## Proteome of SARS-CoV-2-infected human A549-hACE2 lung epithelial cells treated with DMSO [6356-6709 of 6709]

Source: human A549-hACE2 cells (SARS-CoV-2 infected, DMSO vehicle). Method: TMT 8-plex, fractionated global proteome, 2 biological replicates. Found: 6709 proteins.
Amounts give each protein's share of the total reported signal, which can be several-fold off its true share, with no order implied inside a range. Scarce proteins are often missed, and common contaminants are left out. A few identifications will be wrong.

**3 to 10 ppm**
Actin-related protein 6 (ACTR6) [Q9GZN1]; Adhesion G-protein coupled receptor G2 (ADGRG2) [Q8IZP9]; Adiponectin receptor protein 1 (ADIPOR1) [Q96A54]; Alpha-ketoglutarate-dependent dioxygenase alkB homolog 7, mitochondrial (ALKBH7) [Q9BT30]; Protein AMN1 homolog (AMN1) [Q8IY45]; Ankyrin-3 (ANK3) [Q12955]; Ankyrin repeat domain-containing protein 11 (ANKRD11) [Q6UB99]; Annexin A10 (ANXA10) [Q9UJ72]; AP-4 complex subunit sigma-1 (AP4S1) [Q9Y587]; AP-5 complex subunit mu-1 (AP5M1) [Q9H0R1].
AP-5 complex subunit zeta-1 (AP5Z1) [O43299]; Rho GTPase-activating protein 27 (ARHGAP27) [Q6ZUM4]; LisH domain-containing protein ARMC9 (ARMC9) [Q7Z3E5]; Histone chaperone ASF1B (ASF1B) [Q9NVP2]; Cyclic AMP-dependent transcription factor ATF-1 (ATF1) [P18846]; Beclin 1-associated autophagy-related key regulator (ATG14) [Q6ZNE5]; Phospholipid-transporting ATPase IH (ATP11A) [P98196]; Phospholipid-transporting ATPase IC (ATP8B1/ATP8B4) [O43520]; Ataxin-1-like (ATXN1L) [P0C7T5]; Ataxin-7 (ATXN7) [O15265].
Beta-1,4 N-acetylgalactosaminyltransferase 1 (B4GALNT1) [Q00973]; BAG family molecular chaperone regulator 4 (BAG4) [O95429]; Ubiquitin carboxyl-terminal hydrolase BAP1 (BAP1) [Q92560]; Bcl-2-like protein 12 (BCL2L12) [Q9HB09]; Breakpoint cluster region protein (BCR) [P11274]; Class E basic helix-loop-helix protein 40 (BHLHE40) [O14503]; Biogenesis of lysosome-related organelles complex 1 subunit 6 (BLOC1S6) [Q9UL45]; BCL2/adenovirus E1B 19 kDa protein-interacting protein 3 (BNIP3) [Q12983]; BLOC-1-related complex subunit 8 (BORCS8) [Q96FH0]; Membrane protein BRI3 (BRI3) [O95415].
Breast cancer metastasis-suppressor 1 (BRMS1) [Q9HCU9]; Mitotic checkpoint serine/threonine-protein kinase BUB1 (BUB1) [O43683]; Uncharacterized protein C15orf61 (C15orf61) [A6NNL5]; UPF0688 protein C1orf174 (C1orf174) [Q8IYL3]; UPF0561 protein C2orf68 (C2orf68) [Q2NKX9]; Cyclin-D1-binding protein 1 (CCNDBP1) [O95273]; Cyclin-T2 (CCNT2) [O60583]; Cyclin-Y (CCNY) [Q8ND76]; Cell division cycle protein 20 homolog (CDC20) [Q12834]; Cyclin-dependent kinase 2-associated protein 1 (CDK2AP1/CDK2AP2) [O14519].
Centromere protein Q (CENPQ) [Q7L2Z9]; Centromere protein T (CENPT) [Q96BT3]; Centrosomal protein 20 (CEP20) [Q96NB1]; Centrosomal protein of 76 kDa (CEP76) [Q8TAP6]; Cyclin-dependent kinase 2-interacting protein (CINP) [Q9BW66]; CCR4-NOT transcription complex subunit 8 (CNOT8) [Q9UFF9]; Consortin (CNST) [Q6PJW8]; Ceruloplasmin (CP) [P00450]; CUE domain-containing protein 1 (CUEDC1) [Q9NWM3]; Cullin-9 (CUL9) [Q8IWT3].
Pre-mRNA-splicing factor CWC25 homolog (CWC25) [Q9NXE8]; Cysteine-rich and transmembrane domain-containing protein 1 (CYSTM1) [Q9H1C7]; Cytohesin-3 (CYTH3) [O43739]; Dephospho-CoA kinase domain-containing protein (DCAKD) [Q8WVC6]; mRNA-decapping enzyme 1B (DCP1B) [Q8IZD4]; Diacylglycerol kinase delta (DGKD) [Q16760]; Dolichyldiphosphatase 1 (DOLPP1) [Q86YN1]; 2-(3-amino-3-carboxypropyl)histidine synthase subunit 2 (DPH2) [Q9BQC3]; Ribonuclease 3 (DROSHA) [Q9NRR4]; Dystrobrevin beta (DTNB/DTNA) [O60941].
Ectodysplasin-A receptor-associated adapter protein (EDARADD) [Q8WWZ3]; EEF1A lysine methyltransferase 1 (EEF1AKMT1) [Q8WVE0]; Eukaryotic translation initiation factor 2-alpha kinase 1 (EIF2AK1) [Q9BQI3]; Eukaryotic translation initiation factor 2-alpha kinase 3 (EIF2AK3) [Q9NZJ5]; eIF-2-alpha kinase GCN2 (EIF2AK4) [Q9P2K8]; ETS-related transcription factor Elf-2 (ELF2) [Q15723]; ER membrane protein complex subunit 6 (EMC6) [Q9BV81]; Nucleoside diphosphate phosphatase ENTPD5 (ENTPD5) [O75356]; EGF domain-specific O-linked N-acetylglucosamine transferase (EOGT) [Q5NDL2]; Ectopic P granules protein 5 homolog (EPG5) [Q9HCE0].
Ephrin type-A receptor 5 (EPHA5) [P54756]; Ewing's tumor-associated antigen 1 (ETAA1) [Q9NY74]; Transcription factor ETV6 (ETV6) [P41212]; Protein FAM193A (FAM193A) [P78312]; Protein FAM219A (FAM219A) [Q8IW50]; Protein FAM219B (FAM219B) [Q5XKK7]; Protein FAM76A (FAM76A) [Q8TAV0]; Protein FAM83D (FAM83D) [Q9H4H8]; Fanconi anemia group G protein (FANCG) [O15287]; F-box only protein 4 (FBXO4) [Q9UKT5].
F-box/SPRY domain-containing protein 1 (FBXO45) [P0C2W1]; Ferredoxin-2, mitochondrial (FDX2) [Q6P4F2]; FHF complex subunit HOOK-interacting protein 2B (FHIP2B) [Q86V87]; Four and a half LIM domains protein 3 (FHL3) [Q13643]; Flt3-interacting zinc finger protein 1 (FIZ1) [Q96SL8]; FLYWCH-type zinc finger-containing protein 1 (FLYWCH1) [Q4VC44]; Hepatocyte nuclear factor 3-beta (FOXA2) [Q9Y261]; Forkhead box protein C1 (FOXC1/FOXS1/FOXC2) [Q12948]; Polypeptide N-acetylgalactosaminyltransferase 11 (GALNT11) [Q8NCW6]; GAS2-like protein 1 (GAS2L1) [Q99501].
Glucose-fructose oxidoreductase domain-containing protein 2 (GFOD2) [Q3B7J2]; Glioma pathogenesis-related protein 1 (GLIPR1) [P48060]; Glycosylated lysosomal membrane protein (GLMP) [Q8WWB7]; RAB6-interacting golgin (GORAB) [Q5T7V8]; G-protein coupled receptor 39 (GPR39) [O43194]; G protein-regulated inducer of neurite outgrowth 2 (GPRIN2) [O60269]; Growth factor receptor-bound protein 14 (GRB14) [Q14449]; Genetic suppressor element 1 (GSE1) [Q14687]; Glycogenin-2 (GYG2) [O15488]; HIG1 domain family member 1A, mitochondrial (HIGD1A) [Q9Y241].
HLA class II histocompatibility antigen, DM beta chain (HLA-DMB) [P28068]; 4-hydroxyphenylpyruvate dioxygenase-like protein (HPDL) [Q96IR7]; Heat shock factor-binding protein 1 (HSBP1) [O75506]; Heat shock protein beta-8 (HSPB8) [Q9UJY1]; Insulin-like growth factor 2 mRNA-binding protein 2 (IGF2BP2) [Q9Y6M1]; Interleukin-13 receptor subunit alpha-1 (IL13RA1) [P78552]; Mitochondrial inner membrane protease subunit 2 (IMMP2L) [Q96T52]; Inhibitor of growth protein 5 (ING5) [Q8WYH8]; INO80 complex subunit E (INO80E) [Q8NBZ0]; Type II inositol 1,4,5-trisphosphate 5-phosphatase (INPP5B) [P32019].
Phosphatidylinositide phosphatase SAC2 (INPP5F) [Q9Y2H2]; Interferon regulatory factor 2 (IRF2) [P14316]; Josephin-2 (JOSD2) [Q8TAC2]; Histone acetyltransferase KAT5 (KAT5) [Q92993]; Kelch repeat and BTB domain-containing protein 2 (KBTBD2) [Q8IY47]; Protein moonraker (KIAA0753) [Q2KHM9]; Uncharacterized protein KIAA1671 (KIAA1671) [Q9BY89]; Kinesin-like protein KIF20B (KIF20B) [Q96Q89]; Krueppel-like factor 5 (KLF5) [Q13887]; Kelch domain-containing protein 2 (KLHDC2) [Q9Y2U9].
Kelch-like protein 9 (KLHL9/KLHL13) [Q9P2J3]; KxDL motif-containing protein 1 (KXD1) [Q9BQD3]; Protein LBH (LBH) [Q53QV2]; Lipase maturation factor 1 (LMF1) [Q96S06]; Serine/threonine-protein kinase LMTK2 (LMTK2) [Q8IWU2]; Lysyl oxidase homolog 2 (LOXL2) [Q9Y4K0]; Low-density lipoprotein receptor-related protein 12 (LRP12) [Q9Y561]; LYR motif-containing protein 2 (LYRM2) [Q9NU23]; Transcription factor MafG (MAFG) [O15525]; Dual specificity mitogen-activated protein kinase kinase 5 (MAP2K5) [Q13163].
Dual specificity mitogen-activated protein kinase kinase 7 (MAP2K7) [O14733]; N6-Methyl-AMP deaminase (MAPDA) [Q6DHV7]; Membrane-bound transcription factor site-1 protease (MBTPS1) [Q14703]; MAPK regulated corepressor interacting protein 2 (MCRIP2) [Q9BUT9]; Mediator of RNA polymerase II transcription subunit 25 (MED25) [Q71SY5]; RNA-binding protein MEX3B (MEX3B/MEX3C/MEX3D) [Q6ZN04]; Microfibril-associated glycoprotein 3 (MFAP3/MFAP3L) [P55082]; E3 ubiquitin-protein ligase makorin-1 (MKRN1/MKRN4P) [Q9UHC7]; Protein AF-10 (MLLT10/MLLT6) [P55197]; Meiotic nuclear division protein 1 homolog (MND1) [Q9BWT6].
Vacuolar fusion protein MON1 homolog A (MON1A) [Q86VX9]; M-phase phosphoprotein 6 (MPHOSPH6) [Q99547]; Mitochondrial inner membrane protein Mpv17 (MPV17) [P39210]; N-alpha-acetyltransferase 80 (NAA80) [Q93015]; ATP-dependent (S)-NAD(P)H-hydrate dehydratase (NAXD) [Q8IW45]; NEDD4 family-interacting protein 2 (NDFIP2) [Q9NV92]; Neurogranin (NRGN) [Q92686]; Endonuclease III-like protein 1 (NTHL1) [P78549]; NAD-capped RNA hydrolase NUDT12 (NUDT12) [Q9BQG2]; FMR1-interacting protein NUFIP1 (NUFIP1) [Q9UHK0].
Endoplasmic reticulum protein SC65 (P3H4) [Q92791]; Transmembrane prolyl 4-hydroxylase (P4HTM) [Q9NXG6]; PAN2-PAN3 deadenylation complex catalytic subunit PAN2 (PAN2) [Q504Q3]; Progestin and adipoQ receptor family member 4 (PAQR4) [Q8N4S7]; Protein mono-ADP-ribosyltransferase PARP12 (PARP12) [Q9H0J9]; PC-esterase domain-containing protein 1B (PCED1B) [Q96HM7]; Protein piccolo (PCLO) [Q9Y6V0]; [Pyruvate dehydrogenase (acetyl-transferring)] kinase isozyme 2, mitochondrial (PDK2/PDK1) [Q15119]; Peroxisomal biogenesis factor 3 (PEX3) [P56589]; Peroxisomal ATPase PEX6 (PEX6) [Q13608].
E3 SUMO-protein ligase PIAS4 (PIAS4) [Q8N2W9]; GPI ethanolamine phosphate transferase 1 (PIGN) [O95427]; Membrane-associated tyrosine- and threonine-specific cdc2-inhibitory kinase (PKMYT1) [Q99640]; Phospholipase D2 (PLD2) [O14939]; Paraneoplastic antigen Ma2 (PNMA2) [Q9UL42]; DNA polymerase delta subunit 4 (POLD4) [Q9HCU8]; DNA-directed RNA polymerase III subunit RPC10 (POLR3K) [Q9Y2Y1]; Nuclear envelope pore membrane protein POM 121C (POM121C) [A8CG34]; Protein O-linked-mannose beta-1,2-N-acetylglucosaminyltransferase 1 (POMGNT1) [Q8WZA1]; Protection of telomeres protein 1 (POT1) [Q9NUX5].
POU domain, class 2, transcription factor 1 (POU2F1/POU2F3) [P14859]; Serine/threonine-protein phosphatase 2A regulatory subunit B'' subunit beta (PPP2R3B) [Q9Y5P8]; PR domain zinc finger protein 2 (PRDM2) [Q13029]; cAMP-dependent protein kinase catalytic subunit PRKX (PRKX) [P51817]; Presenilin-2 (PSEN2) [P49810]; Protein prenyltransferase alpha subunit repeat-containing protein 1 (PTAR1) [Q7Z6K3]; Phosphatidylinositol 3,4,5-trisphosphate 3-phosphatase and dual-specificity protein phosphatase PTEN (PTEN) [P60484]; Peptidyl-tRNA hydrolase (PTRH1) [Q86Y79]; tRNA pseudouridine(38/39) synthase (PUS3) [Q9BZE2]; Keratin, type II cytoskeletal 8 (Q8IWY7).
R3H domain-containing protein 2 (R3HDM2) [Q9Y2K5]; Rab-3A-interacting protein (RAB3IP) [Q96QF0]; Ran guanine nucleotide release factor (RANGRF) [Q9HD47]; Ras association domain-containing protein 8 (RASSF8) [Q8NHQ8]; Retinoblastoma-like protein 2 (RBL2) [Q08999]; RNA-binding protein 20 (RBM20) [Q5T481]; RNA-binding motif protein, X-linked 2 (RBMX2) [Q9Y388]; Roquin-1 (RC3H1) [Q5TC82]; E3 ubiquitin-protein ligase rififylin (RFFL) [Q8WZ73]; Refilin-B (RFLNB) [Q8N5W9].
MHC class II regulatory factor RFX1 (RFX1) [P22670]; DNA-binding protein RFX5 (RFX5) [P48382]; Zinc finger protein Rlf (RLF) [Q13129]; RecQ-mediated genome instability protein 1 (RMI1) [Q9H9A7]; RecQ-mediated genome instability protein 2 (RMI2) [Q96E14]; Required for meiotic nuclear division protein 1 homolog (RMND1) [Q9NWS8]; E3 ubiquitin-protein ligase RNF169 (RNF169) [Q8NCN4]; E3 ubiquitin-protein ligase RNF170 (RNF170) [Q96K19]; RNA-binding region-containing protein 3 (RNPC3) [Q96LT9]; Putative RNA polymerase II subunit B1 CTD phosphatase RPAP2 (RPAP2) [Q8IXW5].
Ribonuclease P protein subunit p21 (RPP21) [Q9H633]; S phase cyclin A-associated protein in the endoplasmic reticulum (SCAPER) [Q9BY12]; Ethanolaminephosphotransferase 1 (SELENOI) [Q9C0D9]; Protein adenylyltransferase SelO, mitochondrial (SELENOO) [Q9BVL4]; O-phosphoseryl-tRNA(Sec) selenium transferase (SEPSECS) [Q9HD40]; SH2B adapter protein 1 (SH2B1) [Q9NRF2]; E3 ubiquitin-protein ligase SH3RF1 (SH3RF1/SH3RF3) [Q7Z6J0]; NAD-dependent protein deacylase sirtuin-6 (SIRT6) [Q8N6T7]; Monocarboxylate transporter 8 (SLC16A2) [P36021]; Mitochondrial S-adenosylmethionine carrier protein (SLC25A26) [Q70HW3].
Solute carrier family 25 member 35 (SLC25A35) [Q3KQZ1]; Zinc transporter 6 (SLC30A6) [Q6NXT4]; GDP-fucose transporter 1 (SLC35C1) [Q96A29]; Neutral amino acid transporter 9 (SLC38A9) [Q8NBW4]; Zinc transporter ZIP1 (SLC39A1) [Q9NY26]; Proton-coupled folate transporter (SLC46A1) [Q96NT5]; Y+L amino acid transporter 1 (SLC7A7) [Q9UM01]; Essential MCU regulator, mitochondrial (SMDT1) [Q9H4I9]; Small integral membrane protein 19 (SMIM19) [Q96E16]; U4/U6.U5 small nuclear ribonucleoprotein 27 kDa protein (SNRNP27) [Q8WVK2].
Sorting nexin-13 (SNX13) [Q9Y5W8]; Sorting nexin-30 (SNX30) [Q5VWJ9]; Suppressor of cytokine signaling 6 (SOCS6) [O14544]; Transcription factor SOX-9 (SOX9) [P48436]; Transcription factor Sp4 (SP4) [Q02446]; Spindle and centriole-associated protein 1 (SPICE1) [Q8N0Z3]; Spindlin interactor and repressor of chromatin-binding protein (SPINDOC) [Q9BUA3]; StAR-related lipid transfer protein 3 (STARD3) [Q14849]; Metalloreductase STEAP2 (STEAP2) [Q8NFT2]; Syntaxin-16 (STX16) [O14662].
Syntaxin-1A (STX1A) [Q16623]; Synaptonemal complex central element protein 1 (SYCE1) [Q8N0S2]; Transcriptional adapter 1 (TADA1) [Q96BN2]; Transcription initiation factor TFIID subunit 12 (TAF12) [Q16514]; Protein TANC1 (TANC1) [Q9C0D5]; Protein TASOR 2 (TASOR2) [Q5VWN6]; TATA box-binding protein-like 1 (TBPL1) [P62380]; Testis-expressed protein 30 (TEX30) [Q5JUR7]; Transforming growth factor beta-1 proprotein (TGFB1) [P01137]; Metalloproteinase inhibitor 2 (TIMP2) [P16035].
TLC domain-containing protein 4 (TLCD4) [Q96MV1]; TM2 domain-containing protein 1 (TM2D1) [Q9BX74]; Transmembrane 4 L6 family member 4 (TM4SF4) [P48230]; Transmembrane and coiled-coil domain-containing protein 3 (TMCO3) [Q6UWJ1]; Transmembrane protein 160 (TMEM160) [Q9NX00]; Transmembrane protein 161A (TMEM161A) [Q9NX61]; Transmembrane protein 185B (TMEM185B/TMEM185A) [Q9H7F4]; Transmembrane protein 248 (TMEM248) [Q9NWD8]; Trimeric intracellular cation channel type B (TMEM38B) [Q9NVV0]; Transmembrane protein 62 (TMEM62) [Q0P6H9].
Transmembrane protein 94 (TMEM94) [Q12767]; TNFAIP3-interacting protein 2 (TNIP2) [Q8NFZ5]; Mitochondrial import receptor subunit TOM7 homolog (TOMM7) [Q9P0U1]; Tonsoku-like protein (TONSL) [Q96HA7]; E3 ubiquitin-protein ligase TRIM68 (TRIM68) [Q6AZZ1]; Ubiquinol-cytochrome-c reductase complex assembly factor 3 (UQCC3) [Q6UW78]; U6 snRNA phosphodiesterase 1 (USB1) [Q9BQ65]; Ubiquitin carboxyl-terminal hydrolase 28 (USP28) [Q96RU2]; USP6 N-terminal-like protein (USP6NL) [Q92738]; Ubiquitin carboxyl-terminal hydrolase 9Y (USP9Y) [O00507].
UV-stimulated scaffold protein A (UVSSA) [Q2YD98]; Transcription cofactor vestigial-like protein 4 (VGLL4) [Q14135]; WD repeat-containing protein 35 (WDR35) [Q9P2L0]; WW domain-containing oxidoreductase (WWOX) [Q9NZC7]; Xin actin-binding repeat-containing protein 1 (XIRP1) [Q702N8]; Zinc finger and BTB domain-containing protein 10 (ZBTB10) [Q96DT7]; Zinc finger and BTB domain-containing protein 7B (ZBTB7B) [O15156]; mRNA decay activator protein ZFP36L2 (ZFP36L2) [P47974]; Zinc finger protein 64 (ZFP64) [Q9NTW7]; Zinc finger MIZ domain-containing protein 2 (ZMIZ2) [Q8NF64].
Zinc finger protein 316 (ZNF316) [A6NFI3]; Zinc finger protein 446 (ZNF446) [Q9NWS9]; Zinc finger protein 865 (ZNF865) [P0CJ78]; Zinc finger HIT domain-containing protein 3 (ZNHIT3) [Q15649]; Outer kinetochore KNL1 complex subunit ZWINT (ZWINT) [O95229].

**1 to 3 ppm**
Protein Abitram (ABITRAM) [Q9NX38]; Alsin (ALS2) [Q96Q42]; Ankyrin repeat domain-containing protein 40 (ANKRD40) [Q6AI12]; All-trans retinoic acid-induced differentiation factor (ATRAID) [Q6UW56]; Peregrin (BRPF1) [P55201]; Coiled-coil domain-containing protein 28A (CCDC28A) [Q8IWP9]; Coiled-coil domain-containing protein 92 (CCDC92) [Q53HC0]; Chondroitin sulfate glucuronyltransferase (CHPF2) [Q9P2E5]; Cytoplasmic polyadenylation element-binding protein 2 (CPEB2) [Q7Z5Q1]; m7GpppN-mRNA hydrolase (DCP2) [Q8IU60]; Diacylglycerol kinase zeta (DGKZ) [Q13574]; Endogenous retrovirus group K3 member 1 (ERVK3-1) [Q96A10]; Exostosin-like 2 (EXTL2) [Q9UBQ6]; FHF complex subunit HOOK-interacting protein 1B (FHIP1B) [Q8N612]; Bis(5'-adenosyl)-triphosphatase (FHIT) [P49789]; Gremlin-2 (GREM2/GREM1) [Q9H772]; Protein HIRA (HIRA) [P54198]; Intraflagellar transport protein 88 homolog (IFT88) [Q13099]; Kelch-like protein 7 (KLHL7) [Q8IXQ5]; KICSTOR complex protein kaptin (KPTN) [Q9Y664]; La-related protein 1B (LARP1B) [Q659C4]; tRNA wybutosine-synthesizing protein 4 (LCMT2) [O60294]; Leukocyte receptor cluster member 9 (LENG9) [Q96B70]; Protein lin-9 homolog (LIN9) [Q5TKA1]; Leucine zipper putative tumor suppressor 2 (LZTS2) [Q9BRK4]; MAP7 domain-containing protein 2 (MAP7D2) [Q96T17]; Microtubule-associated serine/threonine-protein kinase 2 (MAST2/MAST4) [Q6P0Q8]; Misshapen-like kinase 1 (MINK1/TNIK) [Q8N4C8]; Methionyl-tRNA formyltransferase, mitochondrial (MTFMT) [Q96DP5].
Myb-related transcription factor, partner of profilin (MYPOP) [Q86VE0]; Negative regulator of P-body association (NBDY) [A0A0U1RRE5]; NF-kappa-B inhibitor epsilon (NFKBIE) [O00221]; Oxysterols receptor LXR-beta (NR1H2) [P55055]; 2-oxoglutarate and iron-dependent oxygenase domain-containing protein 3 (OGFOD3) [Q6PK18]; Phosducin-like protein (PDCL) [Q13371]; 3',5'-cyclic-AMP phosphodiesterase 4B (PDE4B) [Q07343]; All trans-polyprenyl-diphosphate synthase PDSS1 (PDSS1) [Q5T2R2]; Phosphatase and actin regulator 2 (PHACTR2) [O75167]; Piezo-type mechanosensitive ion channel component 1 (PIEZO1) [Q92508]; Phosphatidylinositol 4-phosphate 5-kinase type-1 alpha (PIP5K1A) [Q99755]; Prostate tumor-overexpressed gene 1 protein (PTOV1) [Q86YD1]; Glutaminyl-peptide cyclotransferase-like protein (QPCTL) [Q9NXS2]; Coiled-coil domain-containing protein R3HCC1L (R3HCC1L) [Q7Z5L2]; Receptor expression-enhancing protein 6 (REEP6) [Q96HR9]; RAB6A-GEF complex partner protein 2 (RGP1) [Q92546]; E3 ubiquitin-protein ligase RNF115 (RNF115) [Q9Y4L5]; E3 ubiquitin-protein ligase RNF135 (RNF135) [Q8IUD6]; AP-4 complex accessory subunit RUSC1 (RUSC1) [Q9BVN2]; Schwannomin-interacting protein 1 (SCHIP1/IQCJ-SCHIP1) [P0DPB3]; Protein transport protein Sec61 subunit alpha isoform 2 (SEC61A2) [Q9H9S3]; SH3 domain and tetratricopeptide repeat-containing protein 1 (SH3TC1) [Q8TE82]; Paired amphipathic helix protein Sin3b (SIN3B) [O75182]; High affinity copper uptake protein 1 (SLC31A1) [O15431]; Polyprenal reductase (SRD5A3) [Q9H8P0]; Stromal interaction molecule 2 (STIM2) [Q9P246]; Testis development-related protein (TDRP) [Q86YL5]; Tectonin beta-propeller repeat-containing protein 1 (TECPR1) [Q7Z6L1]; Telomeric repeat-binding factor 1 (TERF1) [P54274].
Trimethylguanosine synthase (TGS1) [Q96RS0]; Thrombomodulin (THBD) [P07204]; Transient receptor potential cation channel subfamily M member 7 (TRPM7) [Q96QT4]; Transcription termination factor 1 (TTF1) [Q15361]; UBAP1-MVB12-associated (UMA)-domain containing protein 1 (UMAD1) [C9J7I0]; WD repeat and coiled-coil-containing protein (WDCP) [Q9H6R7]; Zinc finger and BTB domain-containing protein 1 (ZBTB1) [Q9Y2K1]; Palmitoyltransferase ZDHHC6 (ZDHHC6) [Q9H6R6]; Zinc fingers and homeoboxes protein 2 (ZHX2) [Q9Y6X8]; Zinc finger protein 771 (ZNF771) [Q7L3S4].

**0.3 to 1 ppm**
Lysosomal cobalamin transporter ABCD4 (ABCD4) [O14678]; Codanin-1 (CDAN1) [Q8IWY9]; CUB domain-containing protein 1 (CDCP1) [Q9H5V8]; Tyrosine-protein kinase FRK (FRK) [P42685]; Prostamide/prostaglandin F synthase (PRXL2B) [Q8TBF2]; Ankyrin repeat domain-containing protein SOWAHC (SOWAHC) [Q53LP3]; Synaptotagmin-like protein 4 (SYTL4) [Q96C24]; Vacuolar protein sorting-associated protein 8 homolog (VPS8) [Q8N3P4].

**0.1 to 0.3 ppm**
Zinc finger protein AEBP2 (AEBP2) [Q6ZN18]; Eukaryotic translation initiation factor 4E-binding protein 1 (EIF4EBP1) [Q13541]; G patch domain-containing protein 2 (GPATCH2) [Q9NW75].